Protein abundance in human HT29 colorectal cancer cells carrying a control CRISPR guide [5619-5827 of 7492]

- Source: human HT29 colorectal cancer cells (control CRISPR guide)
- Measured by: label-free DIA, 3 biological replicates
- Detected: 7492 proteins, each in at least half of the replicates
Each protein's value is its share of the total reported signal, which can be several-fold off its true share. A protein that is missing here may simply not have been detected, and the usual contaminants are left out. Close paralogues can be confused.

| rank | symbol | protein name | share (ppm) | detected in |
| --- | --- | --- | --- | --- |
| 5619 | NFAT5 | Nuclear factor of activated T-cells 5 | 4.8 | 3/3 |
| 5620 | TRAPPC12 | Trafficking protein particle complex subunit 12 | 4.8 | 3/3 |
| 5621 | SPNS1 | Protein spinster homolog 1 | 4.8 | 3/3 |
| 5622 | TRAFD1 | TRAF-type zinc finger domain-containing protein 1 | 4.8 | 3/3 |
| 5623 | LYRM2 | LYR motif-containing protein 2 | 4.8 | 3/3 |
| 5624 | GPSM1 | G-protein-signaling modulator 1 | 4.8 | 3/3 |
| 5625 | SAC3D1 | SAC3 domain-containing protein 1 | 4.8 | 3/3 |
| 5626 | NKAP | NF-kappa-B-activating protein | 4.8 | 3/3 |
| 5627 | TIMM10 | Mitochondrial import inner membrane translocase subunit Tim10 | 4.8 | 3/3 |
| 5628 | NUS1 | Dehydrodolichyl diphosphate synthase complex subunit NUS1 | 4.8 | 3/3 |
| 5629 | NUMB | Protein numb homolog | 4.8 | 3/3 |
| 5630 | MED21 | Mediator of RNA polymerase II transcription subunit 21 | 4.8 | 3/3 |
| 5631 | SMC1B | Structural maintenance of chromosomes protein 1B | 4.8 | 3/3 |
| 5632 | KLHL36 | Kelch-like protein 36 | 4.8 | 3/3 |
| 5633 | DDHD2 | Triacylglycerol hydrolase DDHD2 | 4.8 | 3/3 |
| 5634 | GMEB1 | Glucocorticoid modulatory element-binding protein 1 | 4.8 | 3/3 |
| 5635 | R3HDM1 | R3H domain-containing protein 1 | 4.8 | 3/3 |
| 5636 | BACC1 | BPTF-associated chromatin complex component 1 | 4.8 | 3/3 |
| 5637 | NDUFV3 | NADH dehydrogenase [ubiquinone] flavoprotein 3, mitochondrial | 4.8 | 3/3 |
| 5638 | RHBDF2 | Inactive rhomboid protein 2 | 4.7 | 3/3 |
| 5639 | NBR1 | Next to BRCA1 gene 1 protein | 4.7 | 3/3 |
| 5640 | NDOR1 | NADPH-dependent diflavin oxidoreductase 1 | 4.7 | 3/3 |
| 5641 | NR2F2 | COUP transcription factor 2 | 4.7 | 3/3 |
| 5642 | PUS7L | Pseudouridylate synthase PUS7L | 4.7 | 3/3 |
| 5643 | DAB2IP | Disabled homolog 2-interacting protein | 4.7 | 3/3 |
| 5644 | ELAC1 | Zinc phosphodiesterase ELAC protein 1 | 4.7 | 3/3 |
| 5645 | ZHX3 | Zinc fingers and homeoboxes protein 3 | 4.7 | 3/3 |
| 5646 | ARL15 | ADP-ribosylation factor-like protein 15 | 4.7 | 3/3 |
| 5647 | SLC37A4 | Glucose-6-phosphate exchanger SLC37A4 | 4.7 | 3/3 |
| 5648 | NAGA | Alpha-N-acetylgalactosaminidase | 4.7 | 3/3 |
| 5649 | RGS3 | Regulator of G-protein signaling 3 | 4.7 | 3/3 |
| 5650 | HDHD3 | Haloacid dehalogenase-like hydrolase domain-containing protein 3 | 4.7 | 3/3 |
| 5651 | ATP11A | Phospholipid-transporting ATPase IH | 4.7 | 3/3 |
| 5652 | TRMU | Mitochondrial tRNA-specific 2-thiouridylase 1 | 4.7 | 3/3 |
| 5653 | TVP23B | Golgi apparatus membrane protein TVP23 homolog B | 4.7 | 3/3 |
| 5654 | C3orf38 | Uncharacterized protein C3orf38 | 4.7 | 3/3 |
| 5655 | SGTB | Small glutamine-rich tetratricopeptide repeat-containing protein beta | 4.7 | 3/3 |
| 5656 | MSLN | Mesothelin | 4.7 | 3/3 |
| 5657 | GALNT12 | Polypeptide N-acetylgalactosaminyltransferase 12 | 4.7 | 3/3 |
| 5658 | PLA2G4A | Cytosolic phospholipase A2 | 4.7 | 3/3 |
| 5659 | ZNF292 | Zinc finger protein 292 | 4.7 | 3/3 |
| 5660 | TAF4 | Transcription initiation factor TFIID subunit 4 | 4.7 | 3/3 |
| 5661 | TCF20 | Transcription factor 20 | 4.7 | 3/3 |
| 5662 | GCFC2 | Intron Large complex component GCFC2 | 4.7 | 3/3 |
| 5663 | SPTBN2 | Spectrin beta chain, non-erythrocytic 2 | 4.6 | 3/3 |
| 5664 | APLP2 | Amyloid beta precursor like protein 2 | 4.6 | 3/3 |
| 5665 | WWC1 | Protein KIBRA | 4.6 | 3/3 |
| 5666 | MELTF | Melanotransferrin | 4.6 | 3/3 |
| 5667 | MRS2 | Magnesium transporter MRS2 homolog, mitochondrial | 4.6 | 3/3 |
| 5668 | PLXNA1 | Plexin-A1 | 4.6 | 3/3 |
| 5669 | MICAL1 | [F-actin]-monooxygenase MICAL1 | 4.6 | 3/3 |
| 5670 | KLF5 | Krueppel-like factor 5 | 4.6 | 3/3 |
| 5671 | NCK2 | Cytoplasmic protein NCK2 | 4.6 | 3/3 |
| 5672 | CDCA4 | Cell division cycle-associated protein 4 | 4.6 | 3/3 |
| 5673 | MELK | Maternal embryonic leucine zipper kinase | 4.6 | 3/3 |
| 5674 | PLAU | Urokinase-type plasminogen activator | 4.6 | 3/3 |
| 5675 | COMMD9 | COMM domain-containing protein 9 | 4.6 | 3/3 |
| 5676 | ALKBH8 | tRNA (carboxymethyluridine(34)-5-O)-methyltransferase ALKBH8 | 4.6 | 3/3 |
| 5677 | HMG20B | SWI/SNF-related matrix-associated actin-dependent regulator of chromatin subfamily E member 1-related | 4.6 | 3/3 |
| 5678 | STRADA | STE20-related kinase adapter protein alpha | 4.6 | 3/3 |
| 5679 | FBLN1 | Fibulin-1 | 4.6 | 3/3 |
| 5680 | SH3RF1 | E3 ubiquitin-protein ligase SH3RF1 | 4.6 | 3/3 |
| 5681 | ZNF768 | Zinc finger protein 768 | 4.6 | 3/3 |
| 5682 | KLHDC3 | Kelch domain-containing protein 3 | 4.6 | 3/3 |
| 5683 | KIDINS220 | Kinase D-interacting substrate of 220 kDa | 4.6 | 3/3 |
| 5684 | BLZF1 | Golgin-45 | 4.6 | 3/3 |
| 5685 | EDEM3 | ER degradation-enhancing alpha-mannosidase-like protein 3 | 4.6 | 3/3 |
| 5686 | WRAP73 | WD repeat-containing protein WRAP73 | 4.6 | 3/3 |
| 5687 | SRGAP2 | SLIT-ROBO Rho GTPase-activating protein 2 | 4.6 | 3/3 |
| 5688 | PLIN2 | Perilipin-2 | 4.6 | 3/3 |
| 5689 | MMACHC | Cyanocobalamin reductase / alkylcobalamin dealkylase | 4.6 | 3/3 |
| 5690 | P4HTM | Transmembrane prolyl 4-hydroxylase | 4.5 | 3/3 |
| 5691 | LDLRAP1 | Low density lipoprotein receptor adapter protein 1 | 4.5 | 3/3 |
| 5692 | PRAG1 | Inactive tyrosine-protein kinase PRAG1 | 4.5 | 3/3 |
| 5693 | BOLA3 | BolA-like protein 3 | 4.5 | 3/3 |
| 5694 | MAP2 | Microtubule-associated protein 2 | 4.5 | 3/3 |
| 5695 | ZBTB40 | Zinc finger and BTB domain-containing protein 40 | 4.5 | 3/3 |
| 5696 | WDR7 | WD repeat-containing protein 7 | 4.5 | 3/3 |
| 5697 | DIS3L | DIS3-like exonuclease 1 | 4.5 | 3/3 |
| 5698 | ORMDL2 | ORM1-like protein 2 | 4.5 | 3/3 |
| 5699 | FAM107B | Protein FAM107B | 4.5 | 3/3 |
| 5700 | PIP4K2B | Phosphatidylinositol 5-phosphate 4-kinase type-2 beta | 4.5 | 3/3 |
| 5701 | RASA3 | Ras GTPase-activating protein 3 | 4.5 | 3/3 |
| 5702 | ARB2A | Cotranscriptional regulator ARB2A | 4.5 | 3/3 |
| 5703 | CLCN2 | Chloride channel protein 2 | 4.5 | 3/3 |
| 5704 | PSMC3IP | Homologous-pairing protein 2 homolog | 4.5 | 3/3 |
| 5705 | ALKBH2 | DNA oxidative demethylase ALKBH2 | 4.5 | 3/3 |
| 5706 | OTULIN | Ubiquitin thioesterase otulin | 4.5 | 3/3 |
| 5707 | CRTC3 | CREB-regulated transcription coactivator 3 | 4.5 | 3/3 |
| 5708 | TRAPPC13 | Trafficking protein particle complex subunit 13 | 4.5 | 3/3 |
| 5709 | ZCCHC2 | Zinc finger CCHC domain-containing protein 2 | 4.5 | 3/3 |
| 5710 | KCTD2 | BTB/POZ domain-containing protein KCTD2 | 4.5 | 3/3 |
| 5711 | MTRF1 | Peptide chain release factor 1, mitochondrial | 4.5 | 3/3 |
| 5712 | FLCN | Folliculin | 4.5 | 3/3 |
| 5713 | IKBKB | Inhibitor of nuclear factor kappa-B kinase subunit beta | 4.5 | 3/3 |
| 5714 | SMAP2 | Stromal membrane-associated protein 2 | 4.5 | 3/3 |
| 5715 | C2orf69 | Mitochondrial protein C2orf69 | 4.5 | 3/3 |
| 5716 | SERPINE1 | Plasminogen activator inhibitor 1 | 4.5 | 3/3 |
| 5717 | MTMR6 | Phosphatidylinositol-3,5-bisphosphate 3-phosphatase MTMR6 | 4.5 | 3/3 |
| 5718 | MEAK7 | MTOR-associated protein MEAK7 | 4.5 | 3/3 |
| 5719 | REPIN1 | DNA-binding protein REPIN1 | 4.4 | 3/3 |
| 5720 | SELENON | Selenoprotein N | 4.4 | 3/3 |
| 5721 | ADSS1 | Adenylosuccinate synthetase isozyme 1 | 4.4 | 3/3 |
| 5722 | MOB2 | MOB kinase activator 2 | 4.4 | 3/3 |
| 5723 | MBP | Myelin basic protein | 4.4 | 3/3 |
| 5724 | VPS8 | Vacuolar protein sorting-associated protein 8 homolog | 4.4 | 3/3 |
| 5725 | FOXRED2 | FAD-dependent oxidoreductase domain-containing protein 2 | 4.4 | 3/3 |
| 5726 | COX16 | Cytochrome c oxidase assembly protein COX16 homolog, mitochondrial | 4.4 | 3/3 |
| 5727 | ALKBH7 | Alpha-ketoglutarate-dependent dioxygenase alkB homolog 7, mitochondrial | 4.4 | 3/3 |
| 5728 | CLMN | Calmin | 4.4 | 3/3 |
| 5729 | SIL1 | Nucleotide exchange factor SIL1 | 4.4 | 3/3 |
| 5730 | TAP2 | Antigen peptide transporter 2 | 4.4 | 3/3 |
| 5731 | WDR13 | WD repeat-containing protein 13 | 4.4 | 3/3 |
| 5732 | RGPD5 | RANBP2-like and GRIP domain-containing protein 5/6 | 4.4 | 3/3 |
| 5733 | UGCG | Ceramide glucosyltransferase | 4.4 | 3/3 |
| 5734 | B4GALT7 | Beta-1,4-galactosyltransferase 7 | 4.4 | 3/3 |
| 5735 | RCOR2 | REST corepressor 2 | 4.4 | 3/3 |
| 5736 | NEK6 | Serine/threonine-protein kinase Nek6 | 4.4 | 3/3 |
| 5737 | C1orf226 | Uncharacterized protein C1orf226 | 4.4 | 3/3 |
| 5738 | TOPBP1 | DNA topoisomerase 2-binding protein 1 | 4.4 | 3/3 |
| 5739 | DAPK3 | Death-associated protein kinase 3 | 4.4 | 3/3 |
| 5740 | IMPACT | Protein IMPACT | 4.4 | 3/3 |
| 5741 | KHDC4 | KH homology domain-containing protein 4 | 4.4 | 3/3 |
| 5742 | DMAC2 | Distal membrane-arm assembly complex protein 2 | 4.4 | 3/3 |
| 5743 | NIBAN1 | Protein Niban 1 | 4.4 | 3/3 |
| 5744 | VMA22 | Vacuolar ATPase assembly protein VMA22 | 4.4 | 3/3 |
| 5745 | TYW1 | S-adenosyl-L-methionine-dependent tRNA 4-demethylwyosine synthase TYW1 | 4.4 | 3/3 |
| 5746 | POLR3H | DNA-directed RNA polymerase III subunit RPC8 | 4.4 | 3/3 |
| 5747 | WNT16 | Protein Wnt-16 | 4.4 | 3/3 |
| 5748 | PHKA2 | Phosphorylase b kinase regulatory subunit alpha, liver isoform | 4.4 | 3/3 |
| 5749 | TBC1D17 | TBC1 domain family member 17 | 4.4 | 3/3 |
| 5750 | FAM234B | Protein FAM234B | 4.4 | 3/3 |
| 5751 | ALG13 | UDP-N-acetylglucosamine transferase subunit ALG13 | 4.4 | 3/3 |
| 5752 | QSOX1 | Sulfhydryl oxidase 1 | 4.3 | 3/3 |
| 5753 | NRM | Nurim | 4.3 | 3/3 |
| 5754 | MED29 | Mediator of RNA polymerase II transcription subunit 29 | 4.3 | 3/3 |
| 5755 | DVL1 | Segment polarity protein dishevelled homolog DVL-1 | 4.3 | 3/3 |
| 5756 | CCDC117 | Coiled-coil domain-containing protein 117 | 4.3 | 3/3 |
| 5757 | DUSP5 | Dual specificity protein phosphatase 5 | 4.3 | 3/3 |
| 5758 | PKN3 | Serine/threonine-protein kinase N3 | 4.3 | 3/3 |
| 5759 | GLB1L2 | Beta-galactosidase-1-like protein 2 | 4.3 | 3/3 |
| 5760 | CINP | Cyclin-dependent kinase 2-interacting protein | 4.3 | 3/3 |
| 5761 | AMN1 | Protein AMN1 homolog | 4.3 | 3/3 |
| 5762 | SLC19A1 | Reduced folate transporter | 4.3 | 3/3 |
| 5763 | TMEM63B | Mechanosensitive cation channel TMEM63B | 4.3 | 3/3 |
| 5764 | ZDHHC5 | Palmitoyltransferase ZDHHC5 | 4.3 | 3/3 |
| 5765 | ARMC5 | Armadillo repeat-containing protein 5 | 4.3 | 3/3 |
| 5766 | TMEM237 | Transmembrane protein 237 | 4.3 | 3/3 |
| 5767 | KIAA0319L | Dyslexia-associated protein KIAA0319-like protein | 4.3 | 3/3 |
| 5768 | GALT | Galactose-1-phosphate uridylyltransferase | 4.3 | 3/3 |
| 5769 | FGFR4 | Fibroblast growth factor receptor 4 | 4.3 | 3/3 |
| 5770 | POGLUT2 | Protein O-glucosyltransferase 2 | 4.3 | 3/3 |
| 5771 | MMP14 | Matrix metalloproteinase-14 | 4.3 | 3/3 |
| 5772 | MON1B | Vacuolar fusion protein MON1 homolog B | 4.3 | 3/3 |
| 5773 | DCAF4 | DDB1- and CUL4-associated factor 4 | 4.3 | 3/3 |
| 5774 | DENND4C | DENN domain-containing protein 4C | 4.3 | 3/3 |
| 5775 | OIP5 | Protein Mis18-beta | 4.3 | 3/3 |
| 5776 | ROR2 | Tyrosine-protein kinase transmembrane receptor ROR2 | 4.2 | 3/3 |
| 5777 | KLK10 | Kallikrein-10 | 4.2 | 3/3 |
| 5778 | MOCOS | Molybdenum cofactor sulfurase | 4.2 | 3/3 |
| 5779 | RPAP2 | Putative RNA polymerase II subunit B1 CTD phosphatase RPAP2 | 4.2 | 3/3 |
| 5780 | DEPDC5 | GATOR1 complex protein DEPDC5 | 4.2 | 3/3 |
| 5781 | TEAD3 | Transcriptional enhancer factor TEF-5 | 4.2 | 3/3 |
| 5782 | GRB7 | Growth factor receptor-bound protein 7 | 4.2 | 3/3 |
| 5783 | METTL26 | Methyltransferase-like 26 | 4.2 | 3/3 |
| 5784 | TXNRD2 | Thioredoxin reductase 2, mitochondrial | 4.2 | 3/3 |
| 5785 | CDC26 | Anaphase-promoting complex subunit CDC26 | 4.2 | 3/3 |
| 5786 | RAB2B | Ras-related protein Rab-2B | 4.2 | 3/3 |
| 5787 | PRXL2C | Peroxiredoxin-like 2C | 4.2 | 3/3 |
| 5788 | SERPINB8 | Serpin B8 | 4.2 | 3/3 |
| 5789 | DHX34 | Probable ATP-dependent RNA helicase DHX34 | 4.2 | 3/3 |
| 5790 | MLKL | Mixed lineage kinase domain-like protein | 4.2 | 3/3 |
| 5791 | NARF | Nuclear prelamin A recognition factor | 4.2 | 3/3 |
| 5792 | ZFP36L1 | mRNA decay activator protein ZFP36L1 | 4.2 | 3/3 |
| 5793 | DROSHA | Ribonuclease 3 | 4.2 | 3/3 |
| 5794 | STARD10 | START domain-containing protein 10 | 4.2 | 3/3 |
| 5795 | TENT2 | Poly(A) RNA polymerase GLD2 | 4.2 | 3/3 |
| 5796 | MTMR14 | Phosphatidylinositol-3,5-bisphosphate 3-phosphatase MTMR14 | 4.2 | 3/3 |
| 5797 | NSUN6 | tRNA (cytosine(72)-C(5))-methyltransferase NSUN6 | 4.2 | 3/3 |
| 5798 | LENG1 | Leukocyte receptor cluster member 1 | 4.2 | 3/3 |
| 5799 | PWWP2A | PWWP domain-containing protein 2A | 4.2 | 3/3 |
| 5800 | FGD4 | FYVE, RhoGEF and PH domain-containing protein 4 | 4.2 | 3/3 |
| 5801 | PPP1R14C | Protein phosphatase 1 regulatory subunit 14C | 4.2 | 3/3 |
| 5802 | ACP6 | Lysophosphatidic acid phosphatase type 6 | 4.2 | 3/3 |
| 5803 | ZNF114 | Zinc finger protein 114 | 4.2 | 3/3 |
| 5804 | CHDH | Choline dehydrogenase, mitochondrial | 4.2 | 3/3 |
| 5805 | NCAPH2 | Condensin-2 complex subunit H2 | 4.2 | 3/3 |
| 5806 | ASAP1 | Arf-GAP with SH3 domain, ANK repeat and PH domain-containing protein 1 | 4.2 | 3/3 |
| 5807 | ZNF100 | Zinc finger protein 100 | 4.2 | 3/3 |
| 5808 | TNKS | Poly [ADP-ribose] polymerase tankyrase-1 | 4.2 | 3/3 |
| 5809 | TMEM259 | Membralin | 4.2 | 3/3 |
| 5810 | SLC7A6 | Y+L amino acid transporter 2 | 4.1 | 3/3 |
| 5811 | PSRC1 | Proline/serine-rich coiled-coil protein 1 | 4.1 | 3/3 |
| 5812 | HACD2 | Very-long-chain (3R)-3-hydroxyacyl-CoA dehydratase 2 | 4.1 | 3/3 |
| 5813 | TAGLN | Transgelin | 4.1 | 3/3 |
| 5814 | DPH6 | Diphthine--ammonia ligase | 4.1 | 3/3 |
| 5815 | PROM1 | Prominin-1 | 4.1 | 3/3 |
| 5816 | ISCA1 | Iron-sulfur cluster assembly 1 homolog, mitochondrial | 4.1 | 3/3 |
| 5817 | PRR14 | Proline-rich protein 14 | 4.1 | 3/3 |
| 5818 | CDK17 | Cyclin-dependent kinase 17 | 4.1 | 3/3 |
| 5819 | AKAP1 | A-kinase anchor protein 1, mitochondrial | 4.1 | 3/3 |
| 5820 | TRPT1 | tRNA 2'-phosphotransferase 1 | 4.1 | 3/3 |
| 5821 | LRR1 | Leucine-rich repeat protein 1 | 4.1 | 3/3 |
| 5822 | REEP3 | Receptor expression-enhancing protein 3 | 4.1 | 3/3 |
| 5823 | CDK18 | Cyclin-dependent kinase 18 | 4.1 | 3/3 |
| 5824 | LAMA5 | Laminin subunit alpha-5 | 4.1 | 3/3 |
| 5825 | RHOBTB3 | Rho-related BTB domain-containing protein 3 | 4.1 | 3/3 |
| 5826 | TEX2 | Testis-expressed protein 2 | 4.1 | 3/3 |
| 5827 | MTRF1L | Peptide chain release factor 1-like, mitochondrial | 4.1 | 2/3 |